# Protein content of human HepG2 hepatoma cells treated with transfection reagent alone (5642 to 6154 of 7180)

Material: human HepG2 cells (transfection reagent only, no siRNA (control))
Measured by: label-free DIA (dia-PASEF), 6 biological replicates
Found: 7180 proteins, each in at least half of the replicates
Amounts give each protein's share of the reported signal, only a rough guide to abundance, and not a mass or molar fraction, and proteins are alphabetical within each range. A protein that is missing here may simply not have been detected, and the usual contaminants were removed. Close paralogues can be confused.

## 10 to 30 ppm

| Gene name | Description |
| --- | --- |
| ABCC4 | ATP-binding cassette sub-family C member 4 |
| ABCG2 | Broad substrate specificity ATP-binding cassette transporter ABCG2 |
| ABRACL | Costars family protein ABRACL |
| ABRAXAS1 | BRCA1-A complex subunit Abraxas 1 |
| ACAP2 | Arf-GAP with coiled-coil, ANK repeat and PH domain-containing protein 2 |
| ACSM3 | Acyl-coenzyme A synthetase ACSM3, mitochondrial |
| ACVR1 | Activin receptor type-1 |
| ADAT3 | Probable inactive tRNA-specific adenosine deaminase-like protein 3 |
| AEBP2 | Zinc finger protein AEBP2 |
| AFG1L | AFG1-like ATPase |
| AGGF1 | Angiogenic factor with G patch and FHA domains 1 |
| AGTRAP | Type-1 angiotensin II receptor-associated protein |
| AHR | Aryl hydrocarbon receptor |
| AIDA | Axin interactor, dorsalization-associated protein |
| ALG10 | Dol-P-Glc:Glc(2)Man(9)GlcNAc(2)-PP-Dol alpha-1,2-glucosyltransferase |
| ALKBH6 | Probable RNA/DNA demethylase ALKBH6 |
| ANKRD27 | Ankyrin repeat domain-containing protein 27 |
| ANTXR1 | Anthrax toxin receptor 1 |
| APOBEC3C | DNA dC->dU-editing enzyme APOBEC-3C |
| APOL1 | Apolipoprotein L1 |
| ARHGAP27 | Rho GTPase-activating protein 27 |
| ARL15 | ADP-ribosylation factor-like protein 15 |
| ARMC9 | LisH domain-containing protein ARMC9 |
| ARR3 | Arrestin-C |
| ATG13 | Autophagy-related protein 13 |
| ATN1 | Atrophin-1 |
| ATP11C | Phospholipid-transporting ATPase IG |
| ATP9A | Probable phospholipid-transporting ATPase IIA |
| ATR | Serine/threonine-protein kinase ATR |
| B3GLCT | Beta-1,3-glucosyltransferase |
| BAG1 | BAG family molecular chaperone regulator 1 |
| BAP1 | Ubiquitin carboxyl-terminal hydrolase BAP1 |
| BBC3 | Bcl-2-binding component 3, isoforms 1/2 |
| BCKDHB | 2-oxoisovalerate dehydrogenase subunit beta, mitochondrial |
| BCL2L12 | Bcl-2-like protein 12 |
| BLM | RecQ-like DNA helicase BLM |
| BLTP3B | Bridge-like lipid transfer protein family member 3B |
| BMPR1A | Bone morphogenetic protein receptor type-1A |
| BOD1 | Biorientation of chromosomes in cell division protein 1 |
| BRPF3 | Bromodomain and PHD finger-containing protein 3 |
| BTBD2 | BTB/POZ domain-containing protein 2 |
| C15orf39 | Uncharacterized protein C15orf39 |
| C2CD2 | C2 domain-containing protein 2 |
| CARD19 | Caspase recruitment domain-containing protein 19 |
| CASP2 | Caspase-2 |
| CASP4 | Caspase-4 |
| CBX2 | Chromobox protein homolog 2 |
| CC2D1B | Coiled-coil and C2 domain-containing protein 1B |
| CCDC174 | Coiled-coil domain-containing protein 174 |
| CDC6 | Cell division control protein 6 homolog |
| CDCA5 | Sororin |
| CDCA7 | Cell division cycle-associated protein 7 |
| CDK2AP1 | Cyclin-dependent kinase 2-associated protein 1 |
| CDKN2A | Cyclin-dependent kinase inhibitor 2A |
| CEMIP | Cell migration-inducing and hyaluronan-binding protein |
| CENATAC | Centrosomal AT-AC splicing factor |
| CENPQ | Centromere protein Q |
| CES3 | Carboxylesterase 3 |
| CGN | Cingulin |
| CHCHD5 | Coiled-coil-helix-coiled-coil-helix domain-containing protein 5 |
| CHPF2 | Chondroitin sulfate glucuronyltransferase |
| CIB1 | Calcium and integrin-binding protein 1 |
| CIP2A | Protein CIP2A |
| CLCN3 | H(+)/Cl(-) exchange transporter 3 |
| CLCN5 | H(+)/Cl(-) exchange transporter 5 |
| CNOT6 | CCR4-NOT transcription complex subunit 6 |
| CNOT6L | CCR4-NOT transcription complex subunit 6-like |
| COMMD4 | COMM domain-containing protein 4 |
| COQ3 | Ubiquinone biosynthesis O-methyltransferase, mitochondrial |
| CRBN | Protein cereblon |
| CRLF3 | Cytokine receptor-like factor 3 |
| CXXC5 | CXXC-type zinc finger protein 5 |
| CYFIP2 | Cytoplasmic FMR1-interacting protein 2 |
| CYP1A1 | Cytochrome P450 1A1 |
| CYP24A1 | 1,25-dihydroxyvitamin D(3) 24-hydroxylase, mitochondrial |
| CYP2S1 | Cytochrome P450 2S1 |
| DAGLB | Diacylglycerol lipase-beta |
| DAPK3 | Death-associated protein kinase 3 |
| DCAF6 | DDB1- and CUL4-associated factor 6 |
| DDHD2 | Triacylglycerol hydrolase DDHD2 |
| DENND1A | DENN domain-containing protein 1A |
| DENND4A | C-myc promoter-binding protein |
| DIPK2A | Divergent protein kinase domain 2A |
| DIXDC1 | Dixin |
| DLG3 | Disks large homolog 3 |
| DNAJC12 | DnaJ homolog subfamily C member 12 |
| DNAJC15 | DnaJ homolog subfamily C member 15 |
| DOT1L | Histone-lysine N-methyltransferase, H3 lysine-79 specific |
| DPY19L3 | Protein C-mannosyl-transferase DPY19L3 |
| DROSHA | Ribonuclease 3 |
| DTX3L | E3 ubiquitin-protein ligase DTX3L |
| DVL3 | Segment polarity protein dishevelled homolog DVL-3 |
| DYRK1A | Dual specificity tyrosine-phosphorylation-regulated kinase 1A |
| EDRF1 | Erythroid differentiation-related factor 1 |
| EEPD1 | Endonuclease/exonuclease/phosphatase family domain-containing protein 1 |
| EMC6 | ER membrane protein complex subunit 6 |
| EMILIN1 | EMILIN-1 |
| EMSY | BRCA2-interacting transcriptional repressor EMSY |
| EPM2AIP1 | EPM2A-interacting protein 1 |
| EPOP | Elongin BC and Polycomb repressive complex 2-associated protein |
| ERCC5 | DNA excision repair protein ERCC-5 |
| ERCC8 | DNA excision repair protein ERCC-8 |
| ESPL1 | Separin |
| F8A1 | 40-kDa huntingtin-associated protein |
| FADD | FAS-associated death domain protein |
| FAIM | Fas apoptotic inhibitory molecule 1 |
| FAM117B | Protein FAM117B |
| FAM171A1 | Protein FAM171A1 |
| FAM83D | Protein FAM83D |
| FANCG | Fanconi anemia group G protein |
| FASTKD1 | FAST kinase domain-containing protein 1, mitochondrial |
| FBXO11 | F-box only protein 11 |
| FCHSD2 | F-BAR and double SH3 domains protein 2 |
| FEZ2 | Fasciculation and elongation protein zeta-2 |
| FHIP2A | FHF complex subunit HOOK interacting protein 2A |
| FHIP2B | FHF complex subunit HOOK-interacting protein 2B |
| FIGNL1 | Fidgetin-like protein 1 |
| FILIP1L | Filamin A-interacting protein 1-like |
| FIZ1 | Flt3-interacting zinc finger protein 1 |
| FOXO1 | Forkhead box protein O1 |
| FRA10AC1 | Protein FRA10AC1 |
| FUT8 | Alpha-(1,6)-fucosyltransferase |
| FZR1 | Fizzy-related protein homolog |
| GATA4 | Transcription factor GATA-4 |
| GBA2 | Non-lysosomal glucosylceramidase |
| GDAP2 | Ganglioside-induced differentiation-associated protein 2 |
| GFOD2 | Glucose-fructose oxidoreductase domain-containing protein 2 |
| GGA1 | ADP-ribosylation factor-binding protein GGA1 |
| GINS1 | DNA replication complex GINS protein PSF1 |
| GKAP1 | G kinase-anchoring protein 1 |
| GLTP | Glycolipid transfer protein |
| GOLPH3L | Golgi phosphoprotein 3-like |
| GON7 | EKC/KEOPS complex subunit GON7 |
| GPCPD1 | Glycerophosphocholine phosphodiesterase GPCPD1 |
| GPR89A | Golgi pH regulator A |
| GPX4 | Phospholipid hydroperoxide glutathione peroxidase GPX4 |
| GRAMD1A | Protein Aster-A |
| GREB1 | Protein GREB1 |
| GSK3B | Glycogen synthase kinase-3 beta |
| GSTCD | Glutathione S-transferase C-terminal domain-containing protein |
| HDAC4 | Histone deacetylase 4 |
| HIP1 | Huntingtin-interacting protein 1 |
| HJURP | Holliday junction recognition protein |
| HPN | Serine protease hepsin |
| HPS6 | BLOC-2 complex member HPS6 |
| HSCB | Iron-sulfur cluster co-chaperone protein HscB |
| HSPA12A | Heat shock 70 kDa protein 12A |
| HSPA6 | Heat shock 70 kDa protein 6 |
| HYCC1 | Hyccin |
| IBTK | Inhibitor of Bruton tyrosine kinase |
| IFRD2 | Interferon-related developmental regulator 2 |
| IKBKB | Inhibitor of nuclear factor kappa-B kinase subunit beta |
| IL17RB | Interleukin-17 receptor B |
| ING3 | Inhibitor of growth protein 3 |
| INPPL1 | Phosphatidylinositol 3,4,5-trisphosphate 5-phosphatase 2 |
| IP6K1 | Inositol hexakisphosphate kinase 1 |
| KANSL1 | KAT8 regulatory NSL complex subunit 1 |
| KBTBD6 | Kelch repeat and BTB domain-containing protein 6 |
| KBTBD7 | Kelch repeat and BTB domain-containing protein 7 |
| KCTD15 | BTB/POZ domain-containing protein KCTD15 |
| KCTD3 | BTB/POZ domain-containing protein KCTD3 |
| KDELR3 | ER lumen protein-retaining receptor 3 |
| KDM3A | Lysine-specific demethylase 3A |
| KDM4A | Lysine-specific demethylase 4A |
| KDM8 | Bifunctional peptidase and arginyl-hydroxylase JMJD5 |
| KHDC4 | KH homology domain-containing protein 4 |
| KIDINS220 | Kinase D-interacting substrate of 220 kDa |
| KIF3A | Kinesin-like protein KIF3A |
| KLHL7 | Kelch-like protein 7 |
| KMT2D | Histone-lysine N-methyltransferase 2D |
| KSR1 | Kinase suppressor of Ras 1 |
| KTI12 | Protein KTI12 homolog |
| KXD1 | KxDL motif-containing protein 1 |
| LETMD1 | LETM1 domain-containing protein 1 |
| LGALS7 | Galectin-7 |
| LIN54 | Protein lin-54 homolog |
| LMTK2 | Serine/threonine-protein kinase LMTK2 |
| LRRC20 | Leucine-rich repeat-containing protein 20 |
| LRRC8D | Volume-regulated anion channel subunit LRRC8D |
| LYRM2 | LYR motif-containing protein 2 |
| MADD | MAP kinase-activating death domain protein |
| MAFF | Transcription factor MafF |
| MAP3K2 | Mitogen-activated protein kinase kinase kinase 2 |
| MAP3K4 | Mitogen-activated protein kinase kinase kinase 4 |
| MAPKAP1 | Target of rapamycin complex 2 subunit MAPKAP1 |
| MAPKAPK2 | MAP kinase-activated protein kinase 2 |
| MARVELD2 | MARVEL domain-containing protein 2 |
| MCM10 | Protein MCM10 homolog |
| MELTF | Melanotransferrin |
| MEX3A | RNA-binding protein MEX3A |
| MFSD9 | Major facilitator superfamily domain-containing protein 9 |
| Mgu | Uroporphyrinogen-III synthase |
| MITD1 | MIT domain-containing protein 1 |
| MLLT10 | Protein AF-10 |
| MLLT6 | Protein AF-17 |
| MLX | Max-like protein X |
| MOCS2 | Molybdopterin synthase catalytic subunit |
| MRPS18C | Small ribosomal subunit protein bS18m |
| MTFR1L | Mitochondrial fission regulator 1-like |
| MTMR10 | Myotubularin-related protein 10 |
| MTMR2 | Phosphatidylinositol-3,5-bisphosphate 3-phosphatase MTMR2 |
| MTMR6 | Phosphatidylinositol-3,5-bisphosphate 3-phosphatase MTMR6 |
| MTRF1L | Peptide chain release factor 1-like, mitochondrial |
| MYO15B | Unconventional myosin-XVB |
| MYRF | Myelin regulatory factor |
| N4BP1 | NEDD4-binding protein 1 |
| NAA38 | N-alpha-acetyltransferase 38, NatC auxiliary subunit |
| NCDN | Neurochondrin |
| NCKIPSD | NCK-interacting protein with SH3 domain |
| NEDD1 | Protein NEDD1 |
| NEK7 | Serine/threonine-protein kinase Nek7 |
| NFIX | Nuclear factor 1 X-type |
| NFKBIB | NF-kappa-B inhibitor beta |
| NMT2 | Glycylpeptide N-tetradecanoyltransferase 2 |
| NSD3 | Histone-lysine N-methyltransferase NSD3 |
| NUB1 | NEDD8 ultimate buster 1 |
| NUF2 | Kinetochore protein Nuf2 |
| OGFOD3 | 2-oxoglutarate and iron-dependent oxygenase domain-containing protein 3 |
| PAPOLG | Poly(A) polymerase gamma |
| PARP14 | Protein mono-ADP-ribosyltransferase PARP14 |
| PATJ | InaD-like protein |
| PDCD7 | Programmed cell death protein 7 |
| PDE6D | Retinal rod rhodopsin-sensitive cGMP 3',5'-cyclic phosphodiesterase subunit delta |
| PDP1 | [Pyruvate dehydrogenase [acetyl-transferring]]-phosphatase 1, mitochondrial |
| PDRG1 | p53 and DNA damage-regulated protein 1 |
| PDSS1 | All trans-polyprenyl-diphosphate synthase PDSS1 |
| PDZD8 | PDZ domain-containing protein 8 |
| PEX16 | Peroxisomal membrane protein PEX16 |
| PGGT1B | Geranylgeranyl transferase type-1 subunit beta |
| PHKG2 | Phosphorylase b kinase gamma catalytic chain, liver/testis isoform |
| PHLDB1 | Pleckstrin homology-like domain family B member 1 |
| PI4KB | Phosphatidylinositol 4-kinase beta |
| PIEZO1 | Piezo-type mechanosensitive ion channel component 1 |
| PLCD3 | 1-phosphatidylinositol 4,5-bisphosphate phosphodiesterase delta-3 |
| PLEKHF2 | Pleckstrin homology domain-containing family F member 2 |
| PMS2 | Mismatch repair endonuclease PMS2 |
| PNPLA2 | Patatin-like phospholipase domain-containing protein 2 |
| PNPLA8 | Calcium-independent phospholipase A2-gamma |
| POLE2 | DNA polymerase epsilon subunit 2 |
| POLE4 | DNA polymerase epsilon subunit 4 |
| POLR3G | DNA-directed RNA polymerase III subunit RPC7 |
| POMGNT2 | Protein O-linked-mannose beta-1,4-N-acetylglucosaminyltransferase 2 |
| POMP | Proteasome maturation protein |
| PPFIBP2 | Liprin-beta-2 |
| PPP1R13L | RelA-associated inhibitor |
| PPP1R3E | Protein phosphatase 1 regulatory subunit 3E |
| PPP3CB | Serine/threonine-protein phosphatase 2B catalytic subunit beta isoform |
| PRKAA2 | 5'-AMP-activated protein kinase catalytic subunit alpha-2 |
| PRKAR1B | cAMP-dependent protein kinase type I-beta regulatory subunit |
| PRMT7 | Protein arginine N-methyltransferase 7 |
| PROC | Vitamin K-dependent protein C |
| PROM1 | Prominin-1 |
| PRUNE1 | Exopolyphosphatase PRUNE1 |
| PRXL2B | Prostamide/prostaglandin F synthase |
| PTPRM | Receptor-type tyrosine-protein phosphatase mu |
| PTRH1 | Peptidyl-tRNA hydrolase |
| RAB4B | Ras-related protein Rab-4B |
| RABGEF1 | Rab5 GDP/GTP exchange factor |
| RAF1 | RAF proto-oncogene serine/threonine-protein kinase |
| RAI1 | Retinoic acid-induced protein 1 |
| RAP2A | Ras-related protein Rap-2a |
| RASA1 | Ras GTPase-activating protein 1 |
| REL | Proto-oncogene c-Rel |
| RERE | Arginine-glutamic acid dipeptide repeats protein |
| RETREG2 | Reticulophagy regulator 2 |
| RFX5 | DNA-binding protein RFX5 |
| RGS19 | Regulator of G-protein signaling 19 |
| RHBDF2 | Inactive rhomboid protein 2 |
| RIGI | Antiviral innate immune response receptor RIG-I |
| RNASEH2B | Ribonuclease H2 subunit B |
| RNPC3 | RNA-binding region-containing protein 3 |
| RPAP2 | Putative RNA polymerase II subunit B1 CTD phosphatase RPAP2 |
| RRAS | Ras-related protein R-Ras |
| RSRC1 | Serine/Arginine-related protein 53 |
| RUFY2 | RUN and FYVE domain-containing protein 2 |
| S100A16 | Protein S100-A16 |
| SAMD4B | Protein Smaug homolog 2 |
| SAP30 | Histone deacetylase complex subunit SAP30 |
| SCRN3 | Secernin-3 |
| SDSL | Serine dehydratase-like |
| SEC14L1 | SEC14-like protein 1 |
| SELENOT | Thioredoxin reductase-like selenoprotein T |
| SEMA4C | Semaphorin-4C |
| SENP1 | Sentrin-specific protease 1 |
| SETMAR | Histone-lysine N-methyltransferase SETMAR |
| SH3D19 | SH3 domain-containing protein 19 |
| SHANK2 | SH3 and multiple ankyrin repeat domains protein 2 |
| SHCBP1 | SHC SH2 domain-binding protein 1 |
| SHROOM1 | Protein Shroom1 |
| SIL1 | Nucleotide exchange factor SIL1 |
| SIN3B | Paired amphipathic helix protein Sin3b |
| SIRT1 | NAD-dependent protein deacetylase sirtuin-1 |
| SIRT6 | NAD-dependent protein deacylase sirtuin-6 |
| SKA3 | Spindle and kinetochore-associated protein 3 |
| SLC25A16 | Solute carrier family 25 member 16 |
| SLC25A30 | Kidney mitochondrial carrier protein 1 |
| SLC35A2 | UDP-galactose translocator |
| SLC38A7 | Sodium-coupled neutral amino acid transporter 7 |
| SLC39A5 | Zinc transporter ZIP5 |
| SLC39A6 | Zinc transporter ZIP6 |
| SLC43A2 | Large neutral amino acids transporter small subunit 4 |
| SMIM12 | Small integral membrane protein 12 |
| SMOC1 | SPARC-related modular calcium-binding protein 1 |
| SMPDL3A | Cyclic GMP-AMP phosphodiesterase SMPDL3A |
| SMTN | Smoothelin |
| SMYD3 | Histone-lysine N-methyltransferase SMYD3 |
| SOX13 | Transcription factor SOX-13 |
| SPAG5 | Sperm-associated antigen 5 |
| SPC24 | Kinetochore protein Spc24 |
| SPC25 | Kinetochore protein Spc25 |
| SPPL2A | Signal peptide peptidase-like 2A |
| SRSF12 | Serine/arginine-rich splicing factor 12 |
| ST3GAL1 | CMP-N-acetylneuraminate-beta-galactosamide-alpha-2,3-sialyltransferase 1 |
| STARD4 | StAR-related lipid transfer protein 4 |
| STAT6 | Signal transducer and activator of transcription 6 |
| STEAP1 | STEAP1 protein |
| STIM2 | Stromal interaction molecule 2 |
| STK3 | Serine/threonine-protein kinase 3 |
| STX10 | Syntaxin-10 |
| STXBP1 | Syntaxin-binding protein 1 |
| STXBP5 | Syntaxin-binding protein 5 |
| SULF2 | Extracellular sulfatase Sulf-2 |
| SUPT3H | Transcription initiation protein SPT3 homolog |
| SUV39H2 | Histone-lysine N-methyltransferase SUV39H2 |
| SYNE2 | Nesprin-2 |
| SYNE3 | Nesprin-3 |
| SYTL1 | Synaptotagmin-like protein 1 |
| TAF5L | TAF5-like RNA polymerase II p300/CBP-associated factor-associated factor 65 kDa subunit 5L |
| TANC2 | Protein TANC2 |
| TBC1D17 | TBC1 domain family member 17 |
| TBC1D22B | TBC1 domain family member 22B |
| TCF7L2 | Transcription factor 7-like 2 |
| TDRD7 | Tudor domain-containing protein 7 |
| TEAD1 | Transcriptional enhancer factor TEF-1 |
| TFPT | TCF3 fusion partner |
| THADA | tRNA (32-2'-O)-methyltransferase regulator THADA |
| TLCD1 | TLC domain-containing protein 1 |
| TMEM106A | Transmembrane protein 106A |
| TMEM37 | Voltage-dependent calcium channel gamma-like subunit |
| TMEM68 | DGAT1/2-independent enzyme synthesizing storage lipids |
| TNFRSF10A | Tumor necrosis factor receptor superfamily member 10A |
| TNFRSF10D | Tumor necrosis factor receptor superfamily member 10D |
| TONSL | Tonsoku-like protein |
| TOPBP1 | DNA topoisomerase 2-binding protein 1 |
| TPST1 | Protein-tyrosine sulfotransferase 1 |
| TPST2 | Protein-tyrosine sulfotransferase 2 |
| TRAPPC11 | Trafficking protein particle complex subunit 11 |
| TRIM13 | E3 ubiquitin-protein ligase TRIM13 |
| TRMT61B | tRNA (adenine(58)-N(1))-methyltransferase, mitochondrial |
| TRPC4AP | Short transient receptor potential channel 4-associated protein |
| TSEN2 | tRNA-splicing endonuclease subunit Sen2 |
| TTC9C | Tetratricopeptide repeat protein 9C |
| TWNK | Twinkle mtDNA helicase |
| UBAC1 | Ubiquitin-associated domain-containing protein 1 |
| UBE2J2 | Ubiquitin-conjugating enzyme E2 J2 |
| UBN2 | Ubinuclein-2 |
| UEVLD | Ubiquitin-conjugating enzyme E2 variant 3 |
| UGGT2 | UDP-glucose:glycoprotein glucosyltransferase 2 |
| USP30 | Ubiquitin carboxyl-terminal hydrolase 30 |
| USP33 | Ubiquitin carboxyl-terminal hydrolase 33 |
| USP42 | Ubiquitin carboxyl-terminal hydrolase 42 |
| VANGL1 | Vang-like protein 1 |
| VEZT | Vezatin |
| VMA22 | Vacuolar ATPase assembly protein VMA22 |
| VPS28 | Vacuolar protein sorting-associated protein 28 homolog |
| VPS33B | Vacuolar protein sorting-associated protein 33B |
| VPS37A | Vacuolar protein sorting-associated protein 37A |
| VPS54 | Vacuolar protein sorting-associated protein 54 |
| VPS8 | Vacuolar protein sorting-associated protein 8 homolog |
| WDR44 | WD repeat-containing protein 44 |
| WDR83 | WD repeat domain-containing protein 83 |
| WDR83OS | PAT complex subunit Asterix |
| WDTC1 | WD and tetratricopeptide repeats protein 1 |
| WWC2 | Protein WWC2 |
| WWTR1 | WW domain-containing transcription regulator protein 1 |
| ZBTB11 | Zinc finger and BTB domain-containing protein 11 |
| ZBTB9 | Zinc finger and BTB domain-containing protein 9 |
| ZCRB1 | Zinc finger CCHC-type and RNA-binding motif-containing protein 1 |
| ZFP64 | Zinc finger protein 64 |
| ZFYVE27 | Protrudin |
| ZNF143 | Zinc finger protein 143 |
| ZNF443 | Zinc finger protein 443 |
| ZNF556 | Zinc finger protein 556 |
| ZNF581 | Zinc finger protein 581 |
| ZNF609 | Zinc finger protein 609 |
| ZNF644 | Zinc finger protein 644 |
| ZNF689 | Zinc finger protein 689 |
| ZNF740 | Zinc finger protein 740 |

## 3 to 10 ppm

| Gene | Name |
| --- | --- |
| ADARB1 | Double-stranded RNA-specific editase 1 |
| AGO3 | Protein argonaute-3 |
| ALKBH7 | Alpha-ketoglutarate-dependent dioxygenase alkB homolog 7, mitochondrial |
| ARHGEF18 | Rho guanine nucleotide exchange factor 18 |
| ARRDC1 | Arrestin domain-containing protein 1 |
| ASPM | Abnormal spindle-like microcephaly-associated protein |
| BLOC1S6 | Biogenesis of lysosome-related organelles complex 1 subunit 6 |
| BORCS7 | BLOC-1-related complex subunit 7 |
| C1orf226 | Uncharacterized protein C1orf226 |
| C1RL | Complement C1r subcomponent-like protein |
| CAMSAP1 | Calmodulin-regulated spectrin-associated protein 1 |
| CASTOR2 | Cytosolic arginine sensor for mTORC1 subunit 2 |
| CCNL2 | Cyclin-L2 |
| CD99L2 | CD99 antigen-like protein 2 |
| CNTNAP1 | Contactin-associated protein 1 |
| COBL | Protein cordon-bleu |
| COMMD8 | COMM domain-containing protein 8 |
| CRTC1 | CREB-regulated transcription coactivator 1 |
| CSNK1G1 | Casein kinase I isoform gamma-1 |
| DCP2 | m7GpppN-mRNA hydrolase |
| DFFB | DNA fragmentation factor subunit beta |
| DLG5 | Disks large homolog 5 |
| DMAC2L | ATP synthase subunit s, mitochondrial |
| DNAJC25 | DnaJ homolog subfamily C member 25 |
| DNMBP | Dynamin-binding protein |
| DYM | Dymeclin |
| E2F6 | Transcription factor E2F6 |
| ENTPD7 | Ectonucleoside triphosphate diphosphohydrolase 7 |
| ERI1 | 3'-5' exoribonuclease 1 |
| FAM185A | Protein FAM185A |
| FBRS | Probable fibrosin-1 |
| FBXL6 | F-box/LRR-repeat protein 6 |
| FBXO30 | F-box only protein 30 |
| GID8 | Glucose-induced degradation protein 8 homolog |
| GINS2 | DNA replication complex GINS protein PSF2 |
| GLS2 | Glutaminase liver isoform, mitochondrial |
| GTF2H3 | General transcription factor IIH subunit 3 |
| HELZ2 | 3'-5' exoribonuclease HELZ2 |
| HGH1 | Protein HGH1 homolog |
| HMBOX1 | Homeobox-containing protein 1 |
| HS6ST1 | Heparan-sulfate 6-O-sulfotransferase 1 |
| HYAL1 | Hyaluronidase-1 |
| ILRUN | Protein ILRUN |
| JMJD1C | Probable JmjC domain-containing histone demethylation protein 2C |
| JUND | Transcription factor JunD |
| KAT14 | Cysteine-rich protein 2-binding protein |
| KDM1B | Lysine-specific histone demethylase 2 |
| KMT2C | Histone-lysine N-methyltransferase 2C |
| LARP1B | La-related protein 1B |
| LMCD1 | LIM and cysteine-rich domains protein 1 |
| MAP3K20 | Mitogen-activated protein kinase kinase kinase 20 |
| MAP4K5 | Mitogen-activated protein kinase kinase kinase kinase 5 |
| MAPK7 | Mitogen-activated protein kinase 7 |
| MARF1 | Meiosis regulator and mRNA stability factor 1 |
| MBTD1 | MBT domain-containing protein 1 |
| MED10 | Mediator of RNA polymerase II transcription subunit 10 |
| METTL26 | Methyltransferase-like 26 |
| MIEF1 | Mitochondrial dynamics protein MIEF1 |
| MTMR1 | Phosphatidylinositol-3-phosphate phosphatase MTMR1 |
| MTMR14 | Phosphatidylinositol-3,5-bisphosphate 3-phosphatase MTMR14 |
| MTRF1 | Peptide chain release factor 1, mitochondrial |
| MYADM | Myeloid-associated differentiation marker |
| MYPOP | Myb-related transcription factor, partner of profilin |
| NAA16 | N-alpha-acetyltransferase 16, NatA auxiliary subunit |
| NAB2 | NGFI-A-binding protein 2 |
| NBEAL1 | Neurobeachin-like protein 1 |
| NDEL1 | Nuclear distribution protein nudE-like 1 |
| NDUFAF6 | NADH dehydrogenase (ubiquinone) complex I, assembly factor 6 |
| NFATC3 | Nuclear factor of activated T-cells, cytoplasmic 3 |
| OPTN | Optineurin |
| OVCA2 | Esterase OVCA2 |
| PARP10 | Protein mono-ADP-ribosyltransferase PARP10 |
| PDP2 | [Pyruvate dehydrogenase [acetyl-transferring]]-phosphatase 2, mitochondrial |
| PEX1 | Peroxisomal ATPase PEX1 |
| PGAP6 | Post-GPI attachment to proteins factor 6 |
| PHACTR2 | Phosphatase and actin regulator 2 |
| PIBF1 | Progesterone-induced-blocking factor 1 |
| PLEKHG3 | Pleckstrin homology domain-containing family G member 3 |
| POLR2J | DNA-directed RNA polymerase II subunit RPB11-a |
| POTEI | POTE ankyrin domain family member I |
| PPP2R5A | Serine/threonine-protein phosphatase 2A 56 kDa regulatory subunit alpha isoform |
| PRKACB | cAMP-dependent protein kinase catalytic subunit beta |
| PRKD2 | Serine/threonine-protein kinase D2 |
| RAB11FIP3 | Rab11 family-interacting protein 3 |
| RAD1 | Cell cycle checkpoint protein RAD1 |
| RAD51C | DNA repair protein RAD51 homolog 3 |
| RAP1GAP | Rap1 GTPase-activating protein 1 |
| RB1CC1 | RB1-inducible coiled-coil protein 1 |
| RGPD5 | RANBP2-like and GRIP domain-containing protein 5/6 |
| RMI1 | RecQ-mediated genome instability protein 1 |
| RNF13 | E3 ubiquitin-protein ligase RNF13 |
| SAP30L | Histone deacetylase complex subunit SAP30L |
| SCARF2 | Scavenger receptor class F member 2 |
| SEMA7A | Semaphorin-7A |
| SERPINE2 | Glia-derived nexin |
| SH2B1 | SH2B adapter protein 1 |
| SHARPIN | Sharpin |
| SLC6A8 | Sodium- and chloride-dependent creatine transporter 1 |
| SNX18 | Sorting nexin-18 |
| SP110 | Sp110 nuclear body protein |
| ST3GAL6 | Type 2 lactosamine alpha-2,3-sialyltransferase |
| STK11IP | Serine/threonine-protein kinase 11-interacting protein |
| TADA1 | Transcriptional adapter 1 |
| TAF1C | TATA box-binding protein-associated factor RNA polymerase I subunit C |
| TCTN3 | Tectonic-3 |
| TGIF1 | Homeobox protein TGIF1 |
| THAP12 | 52 kDa repressor of the inhibitor of the protein kinase |
| THTPA | Thiamine-triphosphatase |
| TJP3 | Tight junction protein ZO-3 |
| TMEM101 | Transmembrane protein 101 |
| TMEM51 | Transmembrane protein 51 |
| TOMM7 | Mitochondrial import receptor subunit TOM7 homolog |
| TPRKB | EKC/KEOPS complex subunit TPRKB |
| TSR2 | Pre-rRNA-processing protein TSR2 homolog |
| TTK | Dual specificity protein kinase TTK |
| TYW1 | S-adenosyl-L-methionine-dependent tRNA 4-demethylwyosine synthase TYW1 |
| UNK | RING finger protein unkempt homolog |
| WASF3 | Actin-binding protein WASF3 |
| WDR20 | WD repeat-containing protein 20 |
| XIAP | E3 ubiquitin-protein ligase XIAP |
| YJU2B | Probable splicing factor YJU2B |
| ZBTB8OS | Protein archease |
| ZFHX3 | Zinc finger homeobox protein 3 |
| ZHX1 | Zinc fingers and homeoboxes protein 1 |
| ZZEF1 | Zinc finger ZZ-type and EF-hand domain-containing protein 1 |